PF3D7_1008000 histone deacetylase, Plasmodium falciparum

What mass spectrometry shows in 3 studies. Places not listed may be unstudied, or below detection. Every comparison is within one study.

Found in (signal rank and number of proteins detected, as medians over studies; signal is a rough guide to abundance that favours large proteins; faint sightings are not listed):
- asexual blood stage (Plasmodium falciparum with Homo sapiens) [no. 1900 of 5900 (1 study)]
- gametocytes [no. 2500 of 4300 (1 study)]
- cultured cells [no. 2500 of 3800 (2 studies, 2200 to 2900)]